Rattus norvegicus Tkt (Transketolase)

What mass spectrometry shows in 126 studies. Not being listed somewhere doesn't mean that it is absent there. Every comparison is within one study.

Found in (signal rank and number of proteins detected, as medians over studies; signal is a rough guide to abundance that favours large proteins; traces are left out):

- INS-1 cells; #27 of 5000 (1 study)
- NR8383 cells; #38 of 3700 (2 studies, 37 to 38)
- ovary; #38 of 2400 (1 study)
- cultured neuronal cells; #72 of 6300 (1 study)
- PC12 cells; #55 of 3600 (3 studies, 14 to 79)
- NR8383 macrophages; #34 of 1300 (1 study)
- INS-1 832/13 cells; #62 of 3200 (1 study)
- oligodendrocyte precursor cells; #64 of 3400 (1 study)
- ependymal cells; #38 of 1100 (1 study)
- cortical neurons; #66 of 3300 (2 studies, 48 to 84)
- liver; #66 of 3300 (13 studies, middle half 41 to 110)
- lateral septum; #78 of 3800 (1 study)
- frontal cortex; #100 of 5800 (2 studies, 75 to 120)
- neurointermediate lobe of pituitary; #120 of 7400 (2 studies, 120 to 130)
- cardiac fibroblasts; #82 of 2800 (1 study)
- RCS cells; #91 of 3400 (1 study)
- cochlea; #75 of 2000 (1 study)
- spleen; #86 of 2600 (1 study)
- INS-1E cells; #140 of 6300 (2 studies, 38 to 240)
- cardiomyocyte-neuron co-culture; #86 of 2500 (1 study)
- kidney; #110 of 4000 (6 studies, 39 to 220)
- colon; #75 of 1800 (1 study)
- prostate; #110 of 3900 (1 study)
- visual cortex; #79 of 1900 (1 study)
- retina; #42 of 520 (2 studies, 26 to 59)
- primary hepatocytes; #91 of 2200 (1 study)
- trigeminal ganglion; #140 of 4800 (1 study)
- lung; #150 of 5100 (3 studies, 61 to 200)
- spinal cord; #160 of 5500 (4 studies, 150 to 470)
- medial amygdala; #160 of 4500 (1 study)
- spinal dorsal horn; #97 of 1700 (1 study)
- skin; #68 of 780 (1 study)
- C6 cells; #82 of 1100 (2 studies, 59 to 100)
- hippocampus; #160 of 3600 (10 studies, middle half 150 to 250)
- brain; #160 of 3000 (8 studies, middle half 100 to 220)
- bronchoalveolar lavage fluid; #64 of 470 (1 study)
- kidney tubules; #240 of 5900 (1 study)
- R28 cells; #210 of 4200 (1 study)
- neocortex; #190 of 3300 (1 study)
- submandibular gland; #230 of 4700 (1 study)
- heart primordium; #300 of 7200 (1 study)
- glomerulus; #290 of 6200 (1 study)
- cardiomyocytes; #220 of 3500 (4 studies, 120 to 740)
- medial prefrontal cortex; #250 of 4500 (1 study)
- nucleus accumbens; #300 of 5900 (2 studies, 230 to 370)
- saliva; #81 of 360 (1 study)
- primitive heart tube; #360 of 7100 (1 study)
- liver microtissues; #130 of 880 (1 study)
- testis; #250 of 3000 (4 studies, 81 to 330)
- biotube graft; #190 of 1600 (1 study)
- astrocytes; #240 of 2200 (2 studies, 180 to 310)
- left atrium; #410 of 5600 (1 study)
- right atrium; #440 of 5700 (1 study)
- cerebral cortex; #390 of 3900 (1 study)
- cerebellum molecular layer; #500 of 5100 (1 study)
- cerebellar white matter; #590 of 4900 (1 study)
- left ventricle; #630 of 5400 (1 study)
- bone marrow mesenchymal stromal cells; #750 of 7300 (1 study)
- heart ventricle; #430 of 2100 (1 study)
- periodontal ligament; #130 of 190 (1 study)
- right ventricle; #590 of 3200 (2 studies, 580 to 600)
- skeletal muscle; #590 of 2600 (2 studies, 520 to 650)
- urine; #510 of 1900 (1 study)
- heart; #700 of 3100 (12 studies, middle half 640 to 920)
- atrial cardiomyocytes; #850 of 4400 (1 study)
- heart left ventricle; #780 of 3300 (4 studies, 460 to 1000)
- cerebrospinal fluid; #370 of 730 (2 studies, 320 to 420)
- muscle; #680 of 1400 (1 study)
- blood; #840 of 1400 (1 study)
- Sertoli cells; #2700 of 4400 (1 study)
- spermatocytes; #2700 of 4300 (1 study)
- spermatids; #2900 of 4200 (1 study)

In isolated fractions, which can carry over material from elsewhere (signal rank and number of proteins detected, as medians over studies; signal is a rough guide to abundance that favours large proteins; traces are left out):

- cultured neuronal cells, culture medium; #42 of 2900 (1 study)
- PC12 cells, culture medium; #37 of 1600 (2 studies, 25 to 49)
- NR8383 macrophages, culture medium; #23 of 540 (1 study)
- hippocampus, synaptoneurosomes; #85 of 3800 (1 study)
- prefrontal cortex, cytosol; #48 of 1200 (2 studies, 47 to 48)
- NR8383 cells, culture medium; #30 of 450 (1 study)
- neonatal ventricular myocytes, culture medium; #38 of 620 (1 study)
- INS-1E cells, cytoplasm; #130 of 6800 (1 study)
- cultured neurons, membranes; #83 of 2300 (1 study)
- frontal cortex, synaptosomes; #150 of 6700 (1 study)
- prefrontal cortex, synaptosol; #63 of 850 (1 study)
- primary hepatocytes, culture medium; #64 of 720 (1 study)
- prefrontal cortex, non-synaptic mitochondria; #76 of 960 (1 study)
- outer renal cortex, depleted of abundant proteins; #100 of 1500 (1 study)
- C6 cells, culture medium; #68 of 630 (1 study)
- juxtamedullary renal cortex, depleted of abundant proteins; #120 of 1500 (1 study)
- cardiomyocytes, membranes and myofilaments; #150 of 1500 (1 study)
- striatum, membranes; #200 of 2400 (1 study)
- liver, microsomes; #390 of 5400 (1 study)
- prefrontal cortex, synaptosomes; #240 of 1800 (1 study)
- L6 myoblasts, membranes; #530 of 6200 (1 study)
- brain, synaptic vesicles; #910 of 3200 (1 study)

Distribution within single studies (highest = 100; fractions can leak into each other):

- liver 100, kidney 58, spleen 39, brain 29, down to skeletal muscle 5
- kidney 100, lung 42, testis 25, skeletal muscle 16
- liver 100, kidney 84, brain 42, testis 24
- fractions of INS-1E cells: cytoplasm 100, whole 42, nucleus 1, membranes 1

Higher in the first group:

- angiotumoroid (tumor cells plus microvascular fragments) vs tumor cell spheroid — angiotumoroids of primary rat breast tumor cells co-cultured with adipose-derived microvascular fragments in low-attachment culture vs spheroids of primary rat breast tumor cells grown in low-attachment culture — 1.6-fold (n=4)
- 15 days vs day of myocardial infarction, untreated — heart tissue of rats — 2.3-fold (n=3)
- Tbx18 transduction vs GFP transduction — neonatal rat ventricular myocytes in culture — 1.9-fold (n=5)

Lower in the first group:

- 1 day of differentiation vs undifferentiated myoblasts — membrane-enriched fraction of rat L6 myoblast cell line differentiated into myotubes — 1.3-fold (n=3)
- 3 days of differentiation vs undifferentiated myoblasts — membrane-enriched fraction of rat L6 myoblast cell line differentiated into myotubes — 1.8-fold (n=3)
- 7-day myotubes vs undifferentiated myoblasts — membrane-enriched fraction of rat L6 myoblast cell line differentiated into myotubes — 1.9-fold (n=3)

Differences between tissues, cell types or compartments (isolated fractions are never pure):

- synaptic vesicle fraction vs synaptosome fraction — Rattus norvegicus brain — 5.3-fold lower (n=3)
- brain vs liver — Rattus norvegicus — 2.1-fold lower (n=3)
- C6 glioma cells vs astrocytes — Rattus norvegicus — 2.8-fold higher (n=11)
- defect callus with scaffold vs contralateral bone, non-diabetic rats, 21 days — femoral bone tissue of rats — 1.5-fold lower (n=4)
- defect callus with scaffold vs contralateral bone, diabetic rats, 21 days — femoral bone tissue of rats — 1.7-fold lower (n=4)
- cytoplasm vs total lysate — Rattus norvegicus INS-1E cells — 1.7-fold higher (n=3)
- membrane fraction vs total lysate — Rattus norvegicus INS-1E cells — 80-fold lower (n=3)
- nucleus vs total lysate — Rattus norvegicus INS-1E cells — 55-fold lower (n=3)
- kidney vs lung — Rattus norvegicus — 2.3-fold higher (n=8, technical repeats)
- left atrium vs left ventricle — heart tissue of rats — 1.5-fold higher (n=3)
- liver vs brain — Rattus norvegicus — 3.2-fold higher (n=8, technical repeats)
- lung vs kidney — Rattus norvegicus — 2.5-fold lower (n=4)
- skeletal muscle vs liver, both fresh frozen — Rattus norvegicus — 22-fold lower (n=4)
- leg muscle vs kidney — Rattus norvegicus — 5.5-fold lower (n=4)
- testis vs liver, both fresh frozen — Rattus norvegicus — 4.6-fold lower (n=4)
- testis vs kidney — Rattus norvegicus — 3.9-fold lower (n=4)
- testis vs liver — Rattus norvegicus — 2.9-fold lower (n=3)